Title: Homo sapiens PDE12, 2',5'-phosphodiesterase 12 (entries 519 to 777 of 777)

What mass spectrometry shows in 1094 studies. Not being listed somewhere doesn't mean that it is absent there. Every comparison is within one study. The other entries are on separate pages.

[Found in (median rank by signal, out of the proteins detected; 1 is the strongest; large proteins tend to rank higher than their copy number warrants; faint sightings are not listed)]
* fibroblasts (Homo sapiens with human cytomegalovirus) | rank 2700 of 6600 (1 study)
* AC16 cells | rank 2600 of 6500 (2 studies, 2500 to 2800)
* proximal tubular epithelial cells | rank 2600 of 6400 (1 study)
* BT-20 cells | rank 2600 of 6000 (2 studies, 2500 to 2600)
* iPSC-derived myoblasts | rank 2500 of 5700 (1 study)
* frontal cortex | rank 2100 of 3900 (4 studies, 1700 to 2500)
* MAST109 cells | rank 3100 of 8700 (1 study)
* COR-L24 cells | rank 3000 of 8500 (1 study)
* colon mucosa | rank 2000 of 3700 (4 studies, 1600 to 2400)
* choroid plexus organoids | rank 2600 of 6300 (1 study)
* Huh7 cells (Homo sapiens with SARS coronavirus) | rank 2700 of 6500 (1 study)
* adipose tissue mast cells | rank 1800 of 3000 (1 study)
* HFF-1 cells (Homo sapiens with Human betaherpesvirus 5) | rank 2400 of 5100 (1 study)
* monocytes | rank 1900 of 3400 (2 studies, 1800 to 2100)
* embryonic stem cells | rank 2800 of 7200 (5 studies, 1600 to 3500)
* midbrain organoids | rank 2700 of 6300 (1 study)
* SK-HEP-1 cells | rank 2000 of 3600 (1 study)
* RCC4 cells | rank 2700 of 6300 (1 study)
* OCI-AML3 cells | rank 2200 of 4300 (3 studies, 1900 to 3000)
* iPSC-derived neural cells | rank 3100 of 8300 (1 study)
* iPSC-derived retinal pigment epithelium | rank 2900 of 7600 (1 study)
* induced regulatory T cells | rank 2000 of 3500 (1 study)
* SQ20B cells | rank 1900 of 3200 (1 study)
* hepatocyte spheroids | rank 1900 of 3100 (2 studies)
* iPSC-derived cardiomyocytes | rank 2700 of 6400 (4 studies, 1800 to 3400)
* differentiated neural progenitor cells | rank 2600 of 5900 (1 study)
* breast tumor | rank 2300 of 4600 (5 studies, 1500 to 2700)
* LNCaP AI cells | rank 2800 of 6700 (1 study)
* epidermis of skin equivalent | rank 2100 of 3700 (1 study)
* A673 cells | rank 2600 of 5900 (2 studies, 2500 to 2800)
* Mast97 cells | rank 3200 of 8700 (1 study)
* bone marrow mesenchymal stromal cells | rank 2400 of 4800 (2 studies, 2300 to 2400)
* HFFF-TERT fibroblasts (Homo sapiens with Human betaherpesvirus 5) | rank 2900 of 7000 (2 studies, 2300 to 3400)
* thyroid gland | rank 2200 of 4100 (2 studies)
* Hs 766T cells | rank 1800 of 2700 (1 study)
* liver | rank 2400 of 4900 (15 studies, middle half 1900 to 2600)
* skin fibroblasts | rank 2200 of 4300 (8 studies, middle half 2100 to 2600)
* Huh7 cells (Homo sapiens with MERS coronavirus) | rank 2900 of 6900 (1 study)
* pleura | rank 2600 of 5500 (1 study)
* SeAx cells | rank 2000 of 3500 (1 study)
* alveolar type 2 epithelial cells | rank 1800 of 2600 (1 study)
* ARPE-19 cells | rank 2800 of 6600 (2 studies, 1900 to 3700)
* subcutaneous adipose tissue | rank 2400 of 4800 (2 studies, 2300 to 2500)
* pancreatic tumor | rank 3100 of 8200 (2 studies, 3100 to 3200)
* HFFF2 cells (Homo sapiens with Human betaherpesvirus 5) | rank 2900 of 6800 (1 study)
* stem cell-derived cerebral organoids | rank 2600 of 5600 (1 study)
* testis | rank 2600 of 5700 (1 study)
* peripheral blood AML blasts | rank 2600 of 5500 (1 study)
* white matter | rank 2100 of 3600 (3 studies, 1400 to 2600)
* HFFF2 cells | rank 2900 of 6700 (1 study)
* A549-hACE2 cells (Homo sapiens with Severe acute respiratory syndrome coronavirus 2) | rank 2900 of 6700 (1 study)
* peripheral blood leukemia cells | rank 2600 of 5600 (3 studies, 1700 to 2600)
* skin mast cells | rank 1900 of 2900 (1 study)
* RT-112 cells | rank 1800 of 2600 (1 study)
* HCT-15 cells | rank 2700 of 5900 (2 studies, 1300 to 4100)
* monocytes (Homo sapiens with Zika virus) | rank 1900 of 2800 (1 study)
* keratinocytes | rank 2200 of 3900 (4 studies, 1400 to 2300)
* blood outgrowth endothelial cells | rank 3200 of 8300 (1 study)
* A549-hACE2 cells | rank 2900 of 6700 (1 study)
* CD34+ bone marrow cells | rank 2300 of 4100 (1 study)
* hippocampal graft (Homo sapiens with Mus musculus) | rank 3100 of 7600 (1 study)
* blood platelets | rank 2300 of 4100 (1 study)
* HLE-B3 cells | rank 2400 of 4600 (1 study)
* premotor cortex | rank 2200 of 3700 (1 study)
* skin-derived mast cells | rank 2300 of 4100 (1 study)
* cartilage chondrocytes | rank 2000 of 3100 (1 study)
* N/TERT-1 keratinocytes | rank 3000 of 6900 (1 study)
* skeletal muscle | rank 2500 of 4700 (3 studies, 2300 to 2700)
* QH cells | rank 2200 of 3500 (1 study)
* lentoid bodies | rank 3400 of 8700 (1 study)
* olfactory mucosa | rank 2100 of 3300 (1 study)
* SaOS-2 cells | rank 3000 of 7000 (1 study)
* osteosarcoma cells | rank 3100 of 7100 (1 study)
* A549-ACE2 cells | rank 2800 of 5700 (3 studies, 1500 to 3300)
* HPAF-II cells | rank 2300 of 3800 (2 studies, 1800 to 2700)
* cardiac organoids | rank 3000 of 6600 (1 study)
* colon | rank 2400 of 4400 (5 studies, 1700 to 2800)
* CD8+ T cell clones | rank 2000 of 2800 (1 study)
* hepatocytes | rank 2400 of 4100 (7 studies, 1400 to 3000)
* osteoblasts | rank 3100 of 7100 (1 study)
* D283 Med cells | rank 3600 of 9600 (1 study)
* thoracic aorta | rank 3100 of 6800 (1 study)
* KURAMOCHI cells | rank 2700 of 5100 (1 study)
* telencephalic organoids | rank 2900 of 5900 (1 study)
* carotid atherosclerotic plaque | rank 2500 of 4400 (1 study)
* hepatic progenitor cells | rank 2200 of 3400 (1 study)
* high-grade glioma | rank 2200 of 3500 (2 studies, 1600 to 2900)
* A549-ACE2 cells (Homo sapiens with Severe acute respiratory syndrome-related coronavirus) | rank 2900 of 5700 (1 study)
* H1975 cells | rank 2100 of 3000 (1 study)
* SW1990 cells | rank 3200 of 7000 (1 study)
* platelets | rank 2400 of 3800 (2 studies, 2300 to 2400)
* SK-MEL-239 cells | rank 2600 of 4700 (1 study)
* Tig120 fibroblasts | rank 2300 of 3500 (1 study)
* left ventricle | rank 2700 of 5000 (5 studies, 1900 to 3000)
* heart | rank 2600 of 4400 (2 studies, 2200 to 2900)
* ECRF24 cells | rank 2200 of 3300 (1 study)
* SK-N-BE(2) cells (Homo sapiens with Human alphaherpesvirus 3) | rank 2900 of 5600 (1 study)
* rectal cancer | rank 2500 of 4000 (1 study)
* urinary bladder | rank 2600 of 4600 (1 study)
* BxPC-3 cells | rank 2300 of 3400 (1 study)
* HSC-6 cells | rank 2200 of 3200 (1 study)
* hepatocyte-like cells | rank 2300 of 3300 (1 study)
* kidney organoids | rank 2300 of 3400 (1 study)
* iPSC-derived cardiac cells | rank 3300 of 6800 (1 study)
* A549-ACE2 cells (Homo sapiens with Severe acute respiratory syndrome coronavirus 2) | rank 3000 of 5700 (3 studies, 1500 to 3100)
* vertebra | rank 3000 of 5700 (1 study)
* H4 cells | rank 2900 of 5100 (1 study)
* HK-2 cells (Homo sapiens with Severe acute respiratory syndrome coronavirus 2) | rank 2600 of 4300 (1 study)
* 451Lu cells | rank 2500 of 4000 (1 study)
* cardiac fibroblasts | rank 2500 of 3900 (1 study)
* bone marrow mesenchymal progenitor cells | rank 2400 of 3500 (1 study)
* Capan-2 cells | rank 2800 of 4900 (1 study)
* skull | rank 2900 of 5100 (1 study)
* HEL cells | rank 3000 of 5500 (1 study)
* A-498 cells | rank 3500 of 7400 (1 study)
* OE33 cells | rank 2700 of 4600 (2 studies, 2400 to 3100)
* exocrine pancreas parenchyma | rank 3100 of 5900 (1 study)
* CuFi-5 cells | rank 2500 of 3700 (1 study)
* nasal epithelium ALI culture (Homo sapiens with Severe acute respiratory syndrome coronavirus 2) | rank 2700 of 4300 (1 study)
* valve interstitial cells | rank 3500 of 7600 (1 study)
* MCF7 and T47D cells | rank 3500 of 7400 (1 study)
* ChiPS4 cells | rank 2500 of 3900 (1 study)
* H460 cells | rank 3300 of 6500 (1 study)
* aortic valve | rank 2600 of 3800 (1 study)
* blood neutrophils | rank 2600 of 4000 (3 studies, 1900 to 3400)
* endometrium | rank 2600 of 4000 (1 study)
* nasal epithelium ALI culture | rank 2700 of 4300 (1 study)
* metastatic pancreatic ductal adenocarcinoma tumor | rank 3500 of 7000 (1 study)
* anterior lens capsule | rank 3100 of 5500 (1 study)
* liver spheroids | rank 3200 of 5900 (1 study)
* ovarian carcinoma | rank 2800 of 4400 (1 study)
* liver sinusoidal endothelial cells | rank 3500 of 6800 (1 study)
* skull bone marrow | rank 2800 of 4300 (1 study)
* sperm | rank 3000 of 5000 (3 studies, 1300 to 3300)
* Ewing sarcoma xenograft tumors (Homo sapiens with Mus musculus) | rank 3200 of 5600 (1 study)
* BeWo b30 cells | rank 2700 of 4000 (1 study)
* LPS141 cells | rank 3500 of 6600 (1 study)
* 2-cell embryo | rank 3400 of 6100 (1 study)
* HCC1937 cells | rank 2800 of 4100 (1 study)
* mammary xenograft tumor (Homo sapiens with Mus musculus) | rank 4100 of 8100 (1 study)
* interventricular septum | rank 3300 of 5400 (1 study)
* astrocytes | rank 3200 of 4800 (2 studies, 2400 to 3900)
* pelvis | rank 3400 of 5400 (1 study)
* lung tumor | rank 3700 of 6600 (3 studies, 2100 to 4200)
* Ewing sarcoma cells | rank 3900 of 7300 (1 study)
* stem cell-derived islets | rank 3200 of 4700 (1 study)
* brain organoids (Homo sapiens with Oropouche virus) | rank 3400 of 5200 (1 study)
* neutrophils | rank 3300 of 5000 (1 study)
* HFFF-TERT fibroblasts (Homo sapiens with human cytomegalovirus) | rank 3700 of 5800 (1 study)
* head and neck squamous cell carcinoma tumor | rank 4700 of 9200 (1 study)
* germinal vesicle oocytes | rank 3800 of 6000 (1 study)
* vertebra bone marrow | rank 3700 of 5400 (1 study)
* EBC-1 cells | rank 4300 of 7100 (1 study)
* hepatic stellate cells | rank 4100 of 6400 (1 study)
* astrocytes (Homo sapiens with Human immunodeficiency virus 1 with Severe acute respiratory syndrome coronavirus 2) | rank 3900 of 5600 (1 study)
* astrocytes (Homo sapiens with Severe acute respiratory syndrome coronavirus 2) | rank 3900 of 5600 (1 study)

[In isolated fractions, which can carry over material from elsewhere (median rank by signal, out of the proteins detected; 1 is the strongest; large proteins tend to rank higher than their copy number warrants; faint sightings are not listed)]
* HCT116 cells, mitochondria | rank 230 of 1000 (1 study)
* SH-SY5Y cells, mitochondria | rank 400 of 3000 (1 study)
* HEK293T cells, mitochondria | rank 460 of 2800 (3 studies, 320 to 530)
* MDA-MB-231 cells, membranes | rank 650 of 4300 (1 study)
* HCT116 cells, nucleus | rank 720 of 4700 (1 study)
* cerebral cortex, sarkosyl-insoluble fraction | rank 500 of 1800 (1 study)
* U2OS cells, mitochondria | rank 550 of 2100 (1 study)
* MOLM-13 cells, mitochondria | rank 550 of 2100 (1 study)
* U2OS cells, mitochondrial membranes | rank 760 of 3600 (1 study)
* PC-3 cells, membranes | rank 920 of 4600 (1 study)
* HEK293 cells, mitochondria | rank 720 of 2800 (5 studies, 160 to 1400)
* HEK293F cells, cytoplasm | rank 1100 of 5700 (1 study)
* IMR-90 cells, insoluble fraction | rank 1300 of 7300 (1 study)
* K562 cells, mitochondria | rank 890 of 3100 (1 study)
* HEK293T cells, REEP5-positive ER membrane vesicles | rank 1000 of 3700 (1 study)
* naive pluripotent stem cells, chromatin | rank 1300 of 5600 (1 study)
* MDA-MB-231 cells, cytosol | rank 1200 of 4200 (1 study)
* angular gyrus, sarkosyl-insoluble fraction | rank 1700 of 7500 (1 study)
* fibroblasts, cytosol (Homo sapiens with Murine respirovirus) | rank 1500 of 5900 (1 study)
* fibroblasts, cytosol | rank 1600 of 6100 (1 study)
* engineered vascular tissue, ECM-enriched extract (guanidine) | rank 2000 of 7800 (1 study)
* LS1034 cells, culture medium | rank 1700 of 5700 (1 study)
* engineered vascular tissue, soluble extract | rank 2100 of 8100 (1 study)

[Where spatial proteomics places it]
* mitochondrion | Flp-In 293 cells, MRC-5 cells, fibroblasts, liver, HEK293 cells, SGBS adipocytes

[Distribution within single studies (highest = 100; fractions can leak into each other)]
* SK-BR-3 cells 100, HCC1954 cells 85, HCC1937 cells 79, BT-549 cells 78, down to HCC70 cells 53
* HCC1419 cells 100, CAL-51 cells 79, BT-20 cells 73, T47D cells 70, down to MDA-MB-157 cells 48
* HCC2157 cells 100, MDA-MB-231 cells 95, HCC1599 cells 79, BT-549 cells 69, down to HCC1937 cells 54
* RKO cells 100, HT-29 cells 51, induced pluripotent stem cells 47
* HL-60 cells 100, RS4;11 cells 91, NB4 cells 87, PL-21 cells 85, down to UT-7 cells 34
* HEK293T cells 100, Jurkat cells 91, CAL-33 cells 52, SK-N-AS cells 50
* HuH-1 cells 100, Huh7 cells 78, HLE cells 73, Hep3B cells 70, down to SNU-387 cells 39
* SK-MEL-2 cells 100, NCI-H1975 cells 88, SK-MEL-147 cells 84, Jurkat cells 57, down to LPS141 cells 30
* HPAC cells 100, AsPC-1 cells 82, MIA PaCa-2 cells 39, Panc 10.05 cells 36, down to SW1990 cells 22
* HuH-1 cells 100, Huh7 cells 77, PH5CM-LTb1 cells 77, HLE cells 73, down to SNU-387 cells 38
* OVSAHO cells 100, IGROV1 cells 91, ES-2 cells 86, A2780 cells 77, down to KURAMOCHI cells 48
* fractions of neural stem cells: cytosol 100, whole 84, nucleus 38
* fractions of HEK293T cells: REEP5-positive ER membrane vesicles 100, whole 74, microsomes 51
* fractions of HEK293T cells: whole 100, microsomes 48, SEC61b-positive ER membrane vesicles 33
* fractions of MDA-MB-231 cells: motile vesicles 100, blebbisomes 52, large extracellular vesicles 21, small extracellular vesicles 21

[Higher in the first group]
* 22Rv1 prostate cancer cells vs benign RWPE-1 cells, both in MEM, in human 22Rv1 prostate cancer cells vs human RWPE-1 benign prostate epithelial cells: 4.4-fold (n=3)
* NS1 G184R vs NS1 G184 virus (F103/M106 background), in human A549 cells: 1.5-fold (n=6)
* paraquat (100 µM, 24 h) vs untreated, in primary human brain microvascular endothelial cells: 1.6-fold (n=3)
* cortical organoids (IDMA medium) vs undifferentiated iPSCs, in 10-week cortical organoids differentiated from human induced pluripotent stem cells vs human induced pluripotent stem cells (UCLiOO017-A-1 line): 2-fold (n=3)
* cortical organoids (BrainPhys medium) vs undifferentiated iPSCs, in 10-week cortical organoids differentiated from human induced pluripotent stem cells vs human induced pluripotent stem cells (UCLiOO017-A-1 line): 2.1-fold (n=3)
* 60 days of differentiation vs undifferentiated stem cells, in human neocortex-derived neuroepithelial stem cell cultures: 1.6-fold (n=3)
* 90 days of differentiation vs undifferentiated stem cells, in human neocortex-derived neuroepithelial stem cell cultures: 1.6-fold (n=3)
* 120 days of differentiation vs undifferentiated stem cells, in human neocortex-derived neuroepithelial stem cell cultures: 1.9-fold (n=2)
* rosiglitazone vs solvent control, in adipocytes differentiated in culture from stromal vascular fraction cells of human subcutaneous adipose tissue: 2.2-fold (n=7)
* day 8 vs day 0 of neuronal differentiation, in H9 human embryonic stem cells differentiating into induced neurons by NGN2 induction: 1.4-fold (n=2)
* day 10 vs day 0 of neuronal differentiation, in H9 human embryonic stem cells differentiating into induced neurons by NGN2 induction: 1.4-fold (n=2)
* day 12 vs day 0 of neuronal differentiation, in H9 human embryonic stem cells differentiating into induced neurons by NGN2 induction: 1.5-fold (n=2)
* day 40 neurons vs undifferentiated iPSCs, in human iPSC-derived NGN2-induced glial-free excitatory neurons (igNeurons) differentiated from iPSCs: 1.6-fold (n=3)
* day 17 of differentiation vs day 0, in human induced pluripotent stem cells differentiated into keratinocytes in culture: 1.7-fold (n=5)
* day 28 of neuronal differentiation vs undifferentiated iPSCs, in human KOLF2.1J iPSCs differentiated into neurons in culture: 1.7-fold (n=5)
* LNCaP prostate cancer cells vs benign RWPE-1 cells, both in MEM, in human LNCaP prostate cancer cells vs human RWPE-1 benign prostate epithelial cells: 3.6-fold (n=3)
* MDA-MB-231 triple-negative breast cancer cells vs non-tumorigenic MCF-10A cells, in human MDA-MB-231 breast cancer cells vs human MCF-10A breast epithelial cells: 2.1-fold (n=9)
* day 59 duct-like organoids vs day 13 pancreatic progenitors, in pancreatic cells differentiated in vitro from human embryonic stem cell line HUES8: 1.3-fold (n=3)
* PC3 prostate cancer cells vs benign RWPE-1 cells, both in MEM, in human PC3 prostate cancer cells vs human RWPE-1 benign prostate epithelial cells: 2.1-fold (n=3)
* fragile X syndrome vs control, in neurons differentiated from human pluripotent stem cells: 2.3-fold (n=4)
* 2 days after wounding vs 1 day after wounding, in full-thickness skin biopsies from leg wounds of healthy older adults: 1.6-fold (n=14)
* 7 days after wounding vs 1 day after wounding, in full-thickness skin biopsies from leg wounds of healthy older adults: 1.3-fold (n=14)
* reconditioning with whole blood vs decellularized, in tissue-engineered human veins: 1.4-fold (n=15)
* MS chronic inactive lesion vs control white matter, in laser-microdissected formalin-fixed post-mortem human brain tissue: 6.3-fold (n=3)

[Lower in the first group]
* PRDX6 knockdown vs control siRNA, in human A549 lung carcinoma cells: 1.6-fold (n=3)
* TGF-β1 (2 ng/ml, days 7-13) vs untreated, both at day 13, in primary human alveolar type 2 epithelial cells cultured in decellularized human lung slices (newly synthesized proteins): 2.6-fold (n=4)
* cerebral amyloid angiopathy vs non-demented controls (Braak 0-3), in frontal cortex tissue homogenates from human donors: 1.7-fold (n=5)
* day 7 vs day 0 of differentiation, in human imBMEP-A immortalized bone marrow erythroid progenitor cells: 2.4-fold (n=8)
* day 60 vs day 5 of maturation, wild type, in human iPSC-derived cardiomyocytes: 4.3-fold (n=3)
* day 15 of differentiation vs day 0, wild type, in human LUHMES cells differentiated towards neurons in culture: 1.6-fold (n=3)
* TGF-β1 (10 days) vs untreated, in human MCF10A cells: 1.3-fold (n=2)
* palbociclib (7 days) vs DMSO, in serum-containing medium, in human MDA-MB-231 breast cancer cells: 1.3-fold (n=2)
* palbociclib (7 days) vs DMSO, serum-free medium for the last 24 h, in human MDA-MB-231 breast cancer cells: 1.4-fold (n=3)
* formalin-fixed paraffin-embedded vs fresh frozen preservation, in WHO grade I meningioma tumour tissue from patients: 1.6-fold (n=8)
* day 21 neural stem cells vs day 0 iPSCs, in 3D neural stem cell spheroids derived from human SBAD2 iPSCs by neural induction vs human SBAD2 induced pluripotent stem cells: 2.2-fold (n=5)
* aging vs control, in human WI-38 fibroblast cells: 1.4-fold

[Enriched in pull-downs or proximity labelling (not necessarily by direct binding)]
* RP11-433J24.5 microprotein pull-down vs FLAG control, in anti-FLAG pull-downs from human cells expressing FLAG-tagged constructs: 3.2-fold (n=3)
* IL-23alpha co-IP vs empty vector, both UV-irradiated, in co-immunoprecipitates from transfected human cells: quantified only in IL-23alpha wt UV (n=3)
* Ub-ADPr probe pull-down vs Ub75 control probe, without H2O2, in streptavidin pull-downs of biotinylated ubiquitin probes from human cell lysate: 6.7-fold (n=3)
* BirA-ADAR1 p110 vs BirA-GFP, both interferon alpha 2a treated, in BioID proximity-labeling pull-downs from human Flp-In T-REx 293 cells: quantified only in p110 IFN (n=3)
* TOM20-miniTurbo BioID vs CPT1A-miniTurbo BioID control, in streptavidin pull-downs of biotinylated proteins from human HCT116 cells expressing endogenous miniTurbo fusions: 16-fold (n=2)
* ZBTB11-GFP pull-down vs GFP alone, in anti-GFP chromatin pull-downs from human HEK293T cells with doxycycline-induced GFP-tagged protein: quantified only in ZBTB11-GFP (n=2)
* Af1521 beads vs empty beads, with macrodomain 1 mutant PARP14 expressed, in Af1521 macrodomain pull-downs from human HEK293T cells expressing YFP-PARP14 vs empty control-bead pull-downs from human HEK293T cells expressing YFP-PARP14: 2.8-fold (n=5, technical repeats)
* AIFM1-HA pull-down vs mock, in anti-HA pull-downs from human HEK293T AIFM1 knockout cells: quantified only in AIFM1-HA (n=4)
* probe 5e (2 µM, 1 h) vs DMSO, in probe-labelled proteins enriched by NeutrAvidin pull-down from human Jurkat cells: 2.4-fold (n=3)

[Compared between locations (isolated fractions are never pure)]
* nuclear vs cytoplasmic fraction, mock-infected, in Homo sapiens foreskin fibroblasts: 2.7-fold lower (n=3)
* nuclear fraction vs cytoplasmic fraction, in Homo sapiens HEK293F cells: 4.6-fold lower (n=4)
* microsomes vs cell lysate, in human HEK293T cells expressing cleavable epitope-tagged REEP5: 1.5-fold lower (n=3)
* microsomes vs cell lysate, in human HEK293T cells expressing cleavable epitope-tagged SEC61b: 2.1-fold lower (n=3)
* Huh-7 Lunet hepatoma cells vs HEK293 cells, in Homo sapiens: quantified only in HEK293 (n=4)
* HUVECs vs iPSCs, in Homo sapiens: 2.7-fold higher (n=3)
* hiPS cells vs HEK293 cells, both carrying inducible KRAB-dCas9, in Homo sapiens: 2.3-fold lower (n=3)
* KURAMOCHI vs OVSAHO cells, in Homo sapiens: 2.1-fold lower (n=6)
* KURAMOCHI vs NIHOVCAR3 cells, in Homo sapiens: 1.6-fold lower (n=6)
* low-density vs normal-density neutrophils, both from G-CSF-treated donors, in Homo sapiens: 3.1-fold higher (n=6)
* MCF-7 vs HEK293 cells, in Homo sapiens: 1.7-fold lower (n=3)
* MoVes vs small EVs, in extracellular vesicles from human MDA-MB-231 breast cancer cells: 5-fold higher (n=3)
* nucleus vs whole cell input, in human neural stem cells: 2.2-fold lower (n=4)
* nucleus vs cytosol, in human neural stem cells: 2.5-fold lower (n=4)
* PC3 vs 22RV1 cells, both vehicle controls in full medium, in Homo sapiens: 3.4-fold higher (n=2)
* RKO cells vs iPSCs, in Homo sapiens: 2.2-fold higher (n=3)
* extracellular vesicles vs whole cell lysate, in Homo sapiens trophectoderm stem cells: 1.8-fold lower (n=6)
* white matter vs cortex in control brain, in laser-microdissected formalin-fixed post-mortem human brain tissue: 2.7-fold higher (n=3)

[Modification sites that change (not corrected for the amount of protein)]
* S224 phosphorylation (Q6L8Q7): CRP-XL (10 µg/ml, 5 min) vs resting, in washed blood platelets from healthy adult volunteers: 2.1-fold higher (n=5)